PE O-24:2_18:1

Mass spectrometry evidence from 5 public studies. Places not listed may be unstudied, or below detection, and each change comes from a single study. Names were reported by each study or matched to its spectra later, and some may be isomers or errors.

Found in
* feces (Homo sapiens)	1 study
* HCT116 spheroids (Homo sapiens)	1 study
* HT-29 spheroids (Homo sapiens)	1 study
* blood (Homo sapiens)	1 study
* adrenal gland (Mus musculus)	1 study

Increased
* human feces | colorectal cancer vs healthy controls | 3.6-fold (n=30)
* human HCT 116 colon carcinoma cells | outer layer of 3D spheroid vs 2D monolayer | 2.9-fold (n=4)